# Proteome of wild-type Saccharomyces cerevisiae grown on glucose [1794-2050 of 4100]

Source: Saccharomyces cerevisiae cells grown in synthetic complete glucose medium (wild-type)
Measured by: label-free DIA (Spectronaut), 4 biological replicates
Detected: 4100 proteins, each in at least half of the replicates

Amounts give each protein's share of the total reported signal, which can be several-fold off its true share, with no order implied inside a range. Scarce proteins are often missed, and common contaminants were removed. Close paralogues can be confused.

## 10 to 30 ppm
ABZ2; ADE8; ADP1; AGE2; AIM17; AIM7; AKR2; ALG12; ALY2; AOS1; APM4; APN1; ARF3.
ARP4; ATO3; ATP11; ATP18; AVL9; AVT1; BCH1; BOI1; BPL1; BRF1; BUD14; BUD21; BUD27.
BUD4; BUD6; CBP6; CCC1; CDC14; CDC36; CDC55; CHD1; CIT2; CKS1; CMS1; COA1; COQ1.
COQ11; COQ5; COQ6; COX13; COX2; CSS3; CST6; DAS2; DDP1; DIP2; DOM34; DPH1; DRE2.
ECM2; ECM29; ECM3; EHD3; EKI1; ELP4; ENV9; ERG7; ERP3; FAT1; FCF2; FET5; FLC2.
FRA1; FSH3; FYV7; GAA1; GCD1; GCD14; GCN3; GGA1; GIN4; GNA1; GON7; GPI11; GPI8.
GTS1; GUP1; GUT2; HAP1; HAT2; HDA1; HIS6; HMG1; HOS3; HRB1; HSE1; HSP150; HSP42.
IGO2; IMD2; IMG1; INH1; ISN1; ISU2; IXR1; KRE5; KSS1; LAG2; LEC1; LIP1; MCM2.
MDE1; MDG1; MDR1; MET14; MET18; MGR2; MNN1; MON2; MPD2; MRP13; MRP7; MRPL22; MRPL7.
MRS6; MSC3; MSC6; MSS51; MTR2; MUD2; MXR2; NAB6; NAM7; NCB2; NCR1; NDC1; NGL2.
NOP16; NOT5; NRD1; NRK1; NST1; NUP1; NUP116; NUP170; NUP49; NUP82; OCA1; PBR1; PET123.
PEX30; PGC1; PMT3; PNS1; POC4; POL1; POL12; POL31; POP6; PPZ1; PRM15; PRP31; PST1.
PSY4; QCR6; RAD6; RAI1; RAM2; RCF1; REX3; RGD1; RGD2; RIB5; RKR1; RNH202; RRP17.
RRP4; RRP45; RRS1; RSC30; RSM19; RSM28; RTN2; RTT103; RTT107; RXT2; SAP185; SCP1; SCW11.
SDA1; SDH1; SDH2; SDH3; SEC1; SEC12; SEC3; SED5; SEG1; SFI1; SFT1; SGV1; SKN7.
SKT5; SLU7; SLX9; SLY1; SMD3; SNA3; SNF1; SNT2; SPC1; SPC3; SPE2; SRP21; STT4.
SUA5; SWC3; TAD2; TAF9; TAH11; TAT1; TFA1; TGL1; TIM23; TMN2; TOM71; TPK1; TPO4.
TPT1; TRM2; TRM7; TRM9; TRP4; TSC3; UBP12; UBX7; UTP13; UTP18; UTP6; VAR1; VID27.
VOA1; VPS24; VPS45; VPS5; VPS64; XKS1; YBR137W; YCR051W; YDL144C; YGK1; YGL108C; YHR122W; YIM1.
YLR118C; YMC2; YML108W; YML131W; YNL035C; YNL040W; YNL115C; YOR1; YPQ2; YPT10.